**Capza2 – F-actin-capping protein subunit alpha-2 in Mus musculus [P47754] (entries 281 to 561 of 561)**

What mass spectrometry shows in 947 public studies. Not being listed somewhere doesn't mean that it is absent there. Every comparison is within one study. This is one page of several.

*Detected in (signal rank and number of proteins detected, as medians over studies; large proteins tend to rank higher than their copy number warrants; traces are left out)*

  pulmonary artery smooth muscle cells — #590 of 2200 (1 study)
  proximal colon — #970 of 5900 (1 study)
  intestinal crypt (Paneth cell-enriched) — #400 of 1000 (1 study)
  GT1-7 cells — #770 of 3700 (1 study)
  anterior presomitic mesoderm — #1100 of 7500 (1 study)
  fibroblasts — #1000 of 6400 (2 studies, 790 to 1300)
  sublingual gland — #800 of 3900 (1 study)
  pancreatic cancer organoids — #920 of 5100 (1 study)
  mast cells — #1100 of 6600 (1 study)
  adipose tissue — #1100 of 6500 (1 study)
  cardiac endothelial cells — #610 of 2100 (1 study)
  colon enterocytes — #510 of 1500 (1 study)
  8-cell embryo — #580 of 1900 (4 studies, 480 to 1400)
  4-cell embryo — #550 of 1700 (4 studies, 460 to 1100)
  head — #1000 of 5800 (1 study)
  Th2 cells — #1100 of 7200 (2 studies, 740 to 1500)
  colonic mucus — #520 of 1500 (1 study)
  cardiac outflow tract — #1100 of 6200 (1 study)
  submandibular gland — #850 of 3900 (1 study)
  liver — #920 of 4500 (93 studies, middle half 690 to 1200)
  oocytes — #690 of 2500 (6 studies, 360 to 980)
  brain interstitial fluid — #310 of 510 (1 study)
  distal colon — #1100 of 6000 (1 study)
  metaphase II oocytes — #570 of 1600 (1 study)
  EpH4 cells — #600 of 1800 (1 study)
  colon crypt stem cells — #570 of 1600 (1 study)
  spinal cord neural stem cells — #1000 of 5400 (1 study)
  MII oocytes — #880 of 3800 (4 studies, 390 to 1600)
  colon absorptive progenitor cells — #580 of 1600 (1 study)
  ventral tegmental area — #820 of 3200 (1 study)
  testis — #1100 of 5500 (8 studies, middle half 670 to 1200)
  primary hepatocytes — #1000 of 4900 (2 studies, 870 to 1200)
  colon tuft cells — #430 of 830 (1 study)
  morula — #750 of 2400 (4 studies, 550 to 1400)
  oocytes and preimplantation embryos — #790 of 2600 (1 study)
  colon secretory progenitor cells — #520 of 1100 (1 study)
  trachea — #550 of 1300 (1 study)
  lens fiber cells — #750 of 2300 (1 study)
  RIL-175 cells — #680 of 1900 (1 study)
  mIMCD-3 cells — #1100 of 5100 (2 studies, 870 to 1400)
  alveolar type 2 cells — #980 of 3700 (1 study)
  neocortex — #1200 of 5100 (1 study)
  CGR8 cells — #1300 of 6000 (1 study)
  colon (Mus musculus with Citrobacter rodentium) — #1200 of 4700 (1 study)
  full-grown oocytes — #980 of 3200 (2 studies, 660 to 1300)
  Renca cells — #530 of 920 (1 study)
  blood plasma — #670 of 1400 (3 studies, 520 to 850)
  late 2-cell embryo — #1300 of 5200 (2 studies, 1200 to 1400)
  colon epithelium (Mus musculus with Citrobacter rodentium) — #1400 of 6300 (1 study)
  LLC cells — #1400 of 5500 (1 study)
  late 1-cell embryo — #1400 of 5200 (2 studies, 1300 to 1500)
  lacrimal gland — #730 of 1500 (1 study)
  lung tumor-derived cells — #820 of 1800 (1 study)
  lens — #1100 of 3100 (2 studies, 990 to 1200)
  round spermatids — #1500 of 6100 (2 studies, 1100 to 2000)
  gonadal white adipose tissue — #640 of 1000 (1 study)
  skin fibroblasts — #1500 of 5400 (1 study)
  ascites — #830 of 1500 (2 studies, 510 to 1200)
  cone photoreceptors — #740 of 1100 (1 study)
  rod photoreceptors — #730 of 1100 (1 study)
  sperm — #1500 of 4200 (3 studies, 1500 to 1800)
  type II pneumocytes — #910 of 1600 (1 study)
  E0771 cells — #1800 of 6000 (1 study)
  embryo — #1700 of 5400 (2 studies, 1000 to 2300)
  cortical astrocytes — #1400 of 3900 (2 studies, 210 to 2600)
  Hoxb8-FL cells — #1200 of 2600 (1 study)
  B16 cells — #1800 of 5600 (1 study)
  cecal submucosal edema — #1100 of 2100 (1 study)
  spermatogonia — #1800 of 5900 (2 studies, 760 to 2900)
  cerebrospinal fluid — #1200 of 2500 (2 studies, 980 to 1400)
  mini-oocytes — #1900 of 6000 (1 study)
  rectus femoris muscle — #1300 of 2700 (1 study)
  mammary xenograft tumor (Homo sapiens with Mus musculus) — #2400 of 8100 (1 study)
  ear dermis — #1200 of 2000 (1 study)
  back skin dermis — #1200 of 1900 (1 study)
  inhibitory forebrain neurons — #1900 of 3800 (1 study)
  hepatoma cells — #3100 of 8600 (1 study)
  Th17 cells — #2400 of 4600 (2 studies, 640 to 4100)
  KP-1 cells — #2200 of 3600 (1 study)
  MH22a cells — #2900 of 6300 (1 study)
  N9 microglia — #2900 of 6300 (1 study)
  KPK cells — #2300 of 3700 (1 study)
  NSC-34 cells — #3500 of 6300 (1 study)

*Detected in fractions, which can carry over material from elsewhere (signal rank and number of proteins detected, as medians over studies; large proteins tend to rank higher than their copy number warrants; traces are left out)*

  brain microvessels, microvascular fragments — #120 of 9100 (1 study)
  skeletal muscle, insoluble fraction — #60 of 1800 (1 study)
  hippocampus, cytosol — #130 of 7800 (1 study)
  bone marrow, cytoplasm — #130 of 7300 (1 study)
  splenic dendritic cells, plasma membrane — #72 of 1400 (1 study)
  lung, nuclear extract — #170 of 7400 (1 study)
  gonadal white adipocytes, culture medium — #170 of 6900 (1 study)
  cerebral cortex, cytosol — #210 of 8200 (1 study)
  skeletal muscle, myofibrillar fraction — #85 of 1100 (1 study)
  cerebral cortex, synaptic fraction — #110 of 1700 (1 study)
  cortical neuron neurites, neurites — #180 of 4500 (1 study)
  cortical neurons, membranes — #120 of 1900 (1 study)
  brain, peptide fraction (molecular weight cut-off filtrate) — #73 of 630 (1 study)
  T-cell blasts, T-cell immunological synaptosomes — #170 of 3300 (1 study)
  hippocampus, soluble fraction — #120 of 1500 (1 study)
  bone marrow, membranes — #360 of 8500 (1 study)
  cortical neuron soma, soma — #300 of 5800 (1 study)
  splenic dendritic cells, intracellular compartment — #150 of 1500 (1 study)
  bone marrow neutrophils, neutrophil extracellular traps — #280 of 4600 (1 study)
  fibroblasts, culture medium — #180 of 1900 (2 studies, 130 to 230)
  hippocampus, synaptic membranes — #230 of 2900 (1 study)
  Neuro-2a cells, insoluble fraction — #120 of 800 (1 study)
  C2C12 cells, cytoplasm — #370 of 6900 (1 study)
  bone marrow-derived macrophages, culture medium — #160 of 1200 (1 study)
  MIN6 cells, culture medium — #150 of 1100 (1 study)
  T cells, extracellular vesicles — #110 of 620 (1 study)
  C2C12 cells, nucleus — #360 of 5800 (1 study)
  hippocampus, synaptosomes — #290 of 3900 (6 studies, 250 to 410)
  brain, synaptoneurosomes — #320 of 4300 (1 study)
  induced regulatory T cells, cell surface — #240 of 2400 (1 study)
  heart, decellularized extracellular matrix — #250 of 2600 (1 study)
  retina, membranes — #320 of 4200 (1 study)
  bone marrow neutrophils, neutrophil extracellular traps (Mus musculus with SFTS virus) — #320 of 4200 (1 study)
  hippocampus, P2 membrane fraction — #270 of 2900 (1 study)
  kidney, nuclear extract — #440 of 7200 (1 study)
  embryonic fibroblasts, culture medium — #240 of 2200 (2 studies, 210 to 280)
  cerebral cortex, synaptosomes — #420 of 6400 (2 studies, 300 to 550)
  astrocytes, culture medium — #320 of 3400 (1 study)
  prefrontal cortex, synaptic membranes — #310 of 3100 (1 study)
  liver, nuclear extract — #450 of 6500 (1 study)
  J774 macrophages, light membranes — #310 of 3100 (1 study)
  cortical cultures, culture medium (Mus musculus with Human alphaherpesvirus 1) — #290 of 2600 (1 study)
  brain, extracellular vesicles — #310 of 2900 (2 studies, 140 to 480)
  HCA1 hepatocellular carcinoma cells, extracellular vesicles — #140 of 560 (1 study)
  inferior colliculus, synaptosome-enriched P2 fraction — #400 of 4700 (1 study)
  synaptosomes — #280 of 2300 (2 studies, 240 to 320)
  mast cell intracellular traps, secretome — #120 of 440 (1 study)
  bone marrow-derived macrophages, extracellular vesicles — #170 of 830 (1 study)
  striatum synaptosomes, synaptosomes — #300 of 2500 (1 study)
  embryonic fibroblasts, membranes — #370 of 3700 (1 study)
  brain and spinal cord, myelin — #420 of 4400 (1 study)
  lung, insoluble fraction — #280 of 2000 (1 study)
  brain, synaptic vesicles — #360 of 3100 (1 study)
  lung, soluble fraction — #280 of 1900 (1 study)
  hippocampus, FACS-sorted mossy fiber synaptosomes — #320 of 2400 (1 study)
  cerebral cortex, synaptoneurosomes — #480 of 5500 (2 studies, 340 to 630)
  E0771 LM2 cells, plasma membrane — #380 of 3300 (1 study)
  small intestinal epithelial cells, membranes — #520 of 6400 (1 study)
  cortical cultures, culture medium — #340 of 2500 (1 study)
  cerebellum, synaptic membranes — #380 of 3000 (1 study)
  cancer-associated fibroblasts, culture medium — #410 of 3400 (1 study)
  pancreatic cancer cell lines, culture medium — #180 of 650 (1 study)
  brain, amyloid plaques — #180 of 610 (1 study)
  embryonic fibroblasts, cytoplasm — #320 of 2000 (1 study)
  sciatic nerve, myelin — #230 of 1000 (1 study)
  hepatic stellate cells, cytosol — #410 of 3100 (1 study)
  bone marrow-derived macrophages, phagosomes — #350 of 2100 (1 study)
  T-cell blasts, exosomes — #430 of 3100 (1 study)
  pancreatic cancer cells, culture medium — #410 of 2800 (1 study)
  tail tendon, soluble fraction — #400 of 2600 (1 study)
  striatum, synaptosomes — #690 of 7800 (1 study)
  spinal cord, insoluble fraction — #490 of 3800 (1 study)
  9091 pancreatic cancer cells, culture medium — #420 of 2700 (1 study)
  striatum, extracellular vesicles — #230 of 790 (1 study)
  brain, membranes — #510 of 3700 (4 studies, 220 to 1100)
  lung, extracellular vesicles — #440 of 2600 (1 study)
  Neuro-2a cells, soluble fraction — #310 of 1300 (1 study)
  hepatic stellate cells, membranes — #540 of 3900 (1 study)
  brain, mitochondria — #430 of 2400 (3 studies, 280 to 510)
  GT1-7 cells, mitochondria — #530 of 3400 (1 study)
  dental epithelium, nucleus — #400 of 2000 (1 study)
  liver, extracellular vesicles — #340 of 1400 (1 study)
  striatum, synaptic membranes — #490 of 2700 (2 studies, 420 to 560)
  mesothelial cells, cytosol — #630 of 4200 (1 study)
  cortical neurons, axons — #330 of 1100 (1 study)
  cerebral cortex, synaptic membranes — #330 of 1100 (1 study)
  liver, cytoplasm — #810 of 6600 (1 study)
  cytotoxic T cells, extracellular vesicles — #390 of 1500 (1 study)
  primary myoblasts, cytoplasm — #630 of 3800 (1 study)
  GT1-7 cells, light organelle pellet — #620 of 3500 (1 study)
  embryonic stem cells, cytosol — #630 of 3300 (1 study)
  hepatocytes, culture medium — #410 of 1400 (1 study)
  embryonic stem cells, nucleus — #820 of 5400 (2 studies, 690 to 940)
  kidney, extracted fraction — #540 of 2300 (1 study)
  brain, synaptosomes — #480 of 1800 (1 study)
  frontal cortex, synaptosomes — #660 of 3000 (1 study)
  brain endothelial cells, culture medium — #550 of 2000 (1 study)
  liver, membranes — #720 of 3500 (1 study)
  heart left ventricle, soluble fraction — #920 of 5500 (1 study)
  MH-S cells, extracellular vesicles — #810 of 4300 (1 study)
  8661 pancreatic cancer cells, culture medium — #640 of 2600 (1 study)
  dermal microvascular endothelial cells, extracellular vesicles — #720 of 3300 (1 study)
  mesothelial cells, membranes — #1000 of 6000 (1 study)
  pancreas, soluble fraction — #820 of 4000 (1 study)
  retina outer nuclear layer, outer nuclear layer — #740 of 3200 (1 study)
  heart, membranes — #810 of 3800 (2 studies, 800 to 830)
  intestinal organoids, mitochondria — #710 of 2700 (1 study)
  liver, post-nuclear supernatant — #860 of 3800 (1 study)
  iKras PDAC cells, OOPS organic phase — #730 of 2600 (1 study)
  embryonic stem cells, chromatin — #1100 of 6100 (2 studies, 430 to 1800)
  small intestinal epithelial cells, cytosol — #1000 of 4900 (1 study)
  embryonic stem cells, mitotic chromosomes — #890 of 3100 (1 study)
  retina photoreceptor segments, photoreceptor segments — #890 of 3000 (1 study)
  skeletal muscle, soluble fraction — #900 of 3100 (1 study)

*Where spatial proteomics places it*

  actin cytoskeleton — kidney, liver, tibialis anterior muscle
  cytosol — RAW264.7 cells

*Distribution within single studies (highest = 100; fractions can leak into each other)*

  podocytes 100, mesangial cells 86, glomerular endothelial cells 45
  brain 100, kidney 48, liver 44
  spleen 100, lung 75, thymus 73, kidney 18
  cultured microglia 100, microglia 64, BV-2 cells 26
  brain 100, liver 48, kidney 47
  skeletal muscle 100, heart 35, brain 34, spleen 29, down to small intestine 17
  fractions of neural stem cells: cytosol 100, whole 53, nucleus 29
  fractions of 4T1 cells: blebbisomes 100, large extracellular vesicles 61, 2800 g pellet 58, motile vesicles 55, down to small extracellular vesicles 29

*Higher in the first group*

  DSS colitis day 80 vs healthy — decellularized extracellular matrix of colon from mice — 1.7× (n=5)
  wild-type C. rodentium-attached cells (6 dpi) vs uninfected — EpCAM+ colonic epithelial cells sorted from distal colon of C57BL/6 mice — 1.3× (n=3)
  C. rodentium-attached vs non-attached cells, wild-type infection at 6 dpi — EpCAM+ colonic epithelial cells sorted from distal colon of C57BL/6 mice — 1.4× (n=3)
  day 4 neutrophils vs day 0 progenitors, control cells — neutrophils differentiated from mouse Hoxb8 cells for 4 days vs mouse Hoxb8 cell-derived progenitors, before differentiation — 1.9× (n=3)
  differentiated enterocyte-like state (Wnt inhibition with IWP-2) vs crypt-like state (Wnt stimulation with CHIR99021) — mini-gut organoids grown from mouse Lgr5+ intestinal stem cells in Matrigel — 1.6× (n=3)
  differentiated (Wnt inhibition, IWP-2) vs crypt-like (Wnt stimulation, CHIR99021) — mini-gut organoids grown in Matrigel from mouse Lgr5+ intestinal stem cells — 1.7× (n=3)
  unilateral ureteral obstruction vs sham operation — kidney of adult mice — 1.6× (n=5)
  lorlatinib vs DMSO — mouse lung tumor-derived cells expressing Eml4-Alk variant 1 — 1.8× (n=4)
  day 21 vs day 7 of osteogenic differentiation — matrix vesicles isolated from extracellular matrix of MC3T3-E1 mouse osteoblast cultures — 1.3× (n=3)
  14-week-old vs 4-week-old females — paw skin (dermis and epidermis) of C57BL/6J mice — 1.6× (n=4)
  DMXAA (4 h) vs DMSO — serum-free conditioned medium of mouse RAW264.7 macrophage cells — 2.2× (n=3)
  IFN-γ activation vs resting — phagosomes isolated from RAW264.7 mouse macrophages — 2.3× (n=3)
  Pkp2 conditional knockout vs control — right ventricle of mice — 1.3× (n=5)
  4 weeks vs 1 week of age — spleen of C57BL/6J mice — 1.7× (n=10)
  smooth muscle-specific LRP1 knockout vs wild type — superior mesenteric artery of 14-week-old mice — 1.5× (n=4)

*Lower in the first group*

  low-quality vs standard-quality feeder layer, medium at 16 h — conditioned medium of lethally irradiated mouse 3T3-J2 fibroblast feeder cells — 1.9× (n=3)
  LPS + IL-4 stimulation vs naive — primary B cells from mouse lymph nodes, activated in culture — 1.8× (n=3)
  TLR9 ligand added vs none, in wild-type B cells stimulated with anti-IgM and anti-CD40 — splenic CD23+ B cells from mice, purified and stimulated in vitro — 1.3× (n=4)
  TLR9 ligand added vs none, in Rock1 knockout B cells stimulated with anti-IgM and anti-CD40 — splenic CD23+ B cells from mice, purified and stimulated in vitro — 1.3× (n=4)
  anti-CD40 + IL-4 (40 h) vs naive — B cells purified from lymph nodes of adult C57BL/6 mice — 1.7× (n=3)
  anti-IgM + anti-CD40 + IL-4 (40 h) vs naive — B cells purified from lymph nodes of adult C57BL/6 mice — 1.7× (n=3)
  anti-IgM + IL-4 (40 h) vs naive — B cells purified from lymph nodes of adult C57BL/6 mice — 1.7× (n=3)
  leukemia with homozygous mutant IL7R vs control pro/pre-B cells — sorted CD45-intermediate B220-intermediate IgM-negative pro- and pre-B cell precursors from bone marrow of mice — 1.6× (n=3)
  CD3/CD28 stimulation for 48 h vs not stimulated, Foxk1 knockout — CD8+ T cells from wild-type mice — 1.7× (n=4)
  COX10 knockout vs wild type — gastrocnemius muscle of adult male mice — 2.6× (n=3)
  Bud23 knockout (Mck-Cre) vs Cre-negative littermate control — hearts of 26-day-old Bud23 fl/fl mice — 1.5× (n=3)
  cardiac-specific Cox10 knockout vs wild type — heart of young mice — 1.3× (n=5)
  LPS (6 h) vs untreated — immortalized mouse macrophages (wild type) — 1.8× (n=3)
  LPS (24 h) vs untreated — immortalized mouse macrophages (wild type) — 1.6× (n=3)
  LPS (6 h) vs untreated, in MARCKS knockout cells — immortalized mouse macrophages with CRISPR MARCKS knockout — 1.6× (n=3)
  LPS (24 h) vs untreated, in MARCKS knockout cells — immortalized mouse macrophages with CRISPR MARCKS knockout — 1.6× (n=3)
  DEN-induced tumor vs saline-treated liver — mitochondria isolated from liver of adult C3H/HeJ mice — 1.5× (n=8)
  4F mini-oocytes (day 21) vs in vivo fully grown oocytes — oocyte-like cells (mini-oocytes) induced in culture from mouse embryonic stem cells vs fully grown oocytes collected from ovaries of mice — 1.6× (n=3)

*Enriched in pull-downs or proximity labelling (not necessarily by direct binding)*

  FLNc d18-21 pull-down vs FLNc d1-3 pull-down — pull-downs with recombinant human FLNc domains from lysates of differentiated mouse C2 myotubes — 8.2× (n=5)
  PI(3,4,5)P3 beads vs control beads — PIP-bead pull-downs from mouse CD4+ T cells — 21× (n=2)
  PI(4,5)P2 beads vs control beads — PIP-bead pull-downs from mouse CD4+ T cells — 12× (n=2)
  RLTPR-OST pull-down vs untagged wild-type control, non-stimulated — Strep-Tactin pull-downs from expanded primary mouse CD4+ T cells — 25× (n=3)
  RLTPR Q575E-OST pull-down vs untagged wild-type control, non-stimulated — Strep-Tactin pull-downs from expanded primary mouse CD4+ T cells — 22× (n=3)
  alpha-adducin pull-down vs control IgG — co-immunoprecipitates from cultured mouse hippocampal neurons (DIV 20) — quantified only in adducin bait (n=2)
  TurboID pull-down vs general negative control — TurboID streptavidin pull-downs from mouse embryonic fibroblast cells — 2.8× (n=5)
  3XFLAG-TAZ pull-down vs 3XFLAG-Ruby pull-down — anti-FLAG pull-downs from conditionally immortalized mouse podocytes (hsMPs) expressing 3XFLAG-tagged protein — quantified only in TAZ bait (n=5)
  double-stranded ISD vs single-stranded ISD DNA — nucleic acid affinity pull-downs from lysates of mouse RAW 264.7 macrophages — 2.1× (n=4)
  R3 peptide pull-down vs A3 control peptide pull-down — pull-downs with biotinylated peptides from sciatic nerve axoplasm of mice — quantified only in R3 peptide (n=3)

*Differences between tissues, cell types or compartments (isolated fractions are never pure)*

  MoVes vs small EVs — extracellular vesicles from mouse 4T1 breast cancer cells — 2.1× higher (n=3)
  MDVs vs parental mitochondria, PINK1 wild-type — Mus musculus brain — 7.2× lower (n=3)
  isolated brain endothelial cells vs full brain tissue — Mus musculus — 1.7× lower (n=4)
  cerebellum vs hippocampus, males — Mus musculus synaptic membranes — 1.5× lower (n=4)
  GFP-positive interneurons vs GFP-negative cells, both from sham mice — Mus musculus — 2.6× lower (n=6)
  GFP-positive interneurons vs GFP-negative cells, both sham — Mus musculus — 2.7× lower (n=6)
  crypt region (Paneth cell-enriched) vs smooth muscle — laser-capture microdissected regions of mouse small intestine — 2.1× lower (n=3)
  kidney vs brain — Mus musculus — 2.1× lower (n=2)
  kidney vs brain — Mus musculus — 2.2× lower (n=2)
  abscess vs cortex, 4 days post infection — Mus musculus — 2× higher (n=3)
  liver vs brain — Mus musculus — 2.3× lower (n=2)
  liver vs brain — Mus musculus — 2.1× lower (n=2)
  lung vs kidney — Mus musculus — 3.4× higher (n=3)
  lung vs liver — Mus musculus membranes — 2.7× higher (n=3)
  lung vs liver, ZT7 — Mus musculus nuclear extract — 2.1× higher (n=3)
  lung vs liver, ZT10 — Mus musculus nuclear extract — 2.1× higher (n=3)
  mesangial cells vs endothelial cells — Mus musculus — 1.8× higher (n=5)
  nucleus vs whole cell input — mouse neural stem cells — 1.8× lower (n=4)
  nucleus vs cytosol — mouse neural stem cells — 3.4× lower (n=4)
  pDC vs cDC1 — Mus musculus — 1.6× lower (n=4)
  podocytes vs endothelial cells — Mus musculus — 2× higher (n=5)
  type IIb vs type I fibers — myosin-heavy-chain-immunolabeled, laser-microdissected skeletal muscle fibers from soleus and tibialis anterior of wild-type mice — 2.6× higher (n=15)
  type IIx vs type I fibers — myosin-heavy-chain-immunolabeled, laser-microdissected skeletal muscle fibers from soleus and tibialis anterior of wild-type mice — 1.5× higher (n=13)
  TIS vs parental cell lysate — Mus musculus T-cell blasts — 3.3× higher (n=3)
  exosomes vs parental cell lysate — Mus musculus T-cell blasts — 1.7× higher (n=3)
  TIS vs parental cell lysate — Mus musculus T-cell blasts — 2.4× higher (n=3)
  exosomes vs parental cell lysate — Mus musculus T-cell blasts — 2.9× higher (n=3)
  thymus vs spleen — Mus musculus — 1.6× lower (n=3)

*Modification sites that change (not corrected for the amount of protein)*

  S9 phosphorylation (P47754): TNF vs untreated, both insulin-stimulated — mouse 3T3-L1 adipocytes differentiated in culture — 1.9× higher (n=4)
  S9 phosphorylation (P47754): etoposide (0.5 µM, 4 h) vs untreated — mouse embryonic stem cells grown in SILAC medium — 2.7× higher (n=2)
  S9 phosphorylation (P47754): Fgfr2 lacking exon 18 overexpression vs GFP — mouse NMuMG mammary epithelial cells stably expressing the indicated construct — 1.6× lower (n=4)